== MTK1/MEKK4 homolog (mtk-1), Caenorhabditis elegans ==

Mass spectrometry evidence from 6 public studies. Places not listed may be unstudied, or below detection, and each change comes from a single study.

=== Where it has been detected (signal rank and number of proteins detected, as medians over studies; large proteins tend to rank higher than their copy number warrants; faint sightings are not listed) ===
• whole animal	no. 2900 of 5500 (2 studies, 2800 to 3000)

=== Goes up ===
• insoluble protein aggregates from Caenorhabditis elegans; day 6 vs day 0, wild type: 2.5x (n=3)
• whole adult Caenorhabditis elegans worms fed E. coli HT115; adult day 12 vs adult day 2, both control RNAi: 1.7x (n=5)

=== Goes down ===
• whole L1 larvae of Caenorhabditis elegans (wild type N2); UV-B (60 mJ/cm2, 6 h) vs mock treatment: 2.1x (n=5)
• whole L1 larvae of Caenorhabditis elegans lin-52(n771) mutants; UV-B (60 mJ/cm2, 6 h) vs mock treatment: 1.9x (n=5)

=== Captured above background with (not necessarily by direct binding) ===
• antiserum co-immunoprecipitations from lysate of mixed-stage Caenorhabditis elegans worms; Sip1 pull-down vs pre-immune serum control, at 20 °C: 6.3x (n=3)
• antiserum co-immunoprecipitations from lysate of mixed-stage Caenorhabditis elegans worms; Hsp16.2 pull-down vs pre-immune serum control, at 20 °C: 8.6x (n=3)